**Campylobacter jejuni peb1A – Major cell-binding factor**

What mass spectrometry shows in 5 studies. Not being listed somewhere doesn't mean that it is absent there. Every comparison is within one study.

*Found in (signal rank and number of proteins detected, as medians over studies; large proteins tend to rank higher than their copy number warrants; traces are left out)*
  cultured cells [no. 29 of 1100 (3 studies, 3 to 50)]
  cultured cells (Campylobacter jejuni with Lactococcus lactis) [no. 33 of 170 (1 study)]

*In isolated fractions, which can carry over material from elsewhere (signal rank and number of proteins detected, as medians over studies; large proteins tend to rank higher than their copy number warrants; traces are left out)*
  cultured cells, periplasm [no. 4 of 330 (1 study)]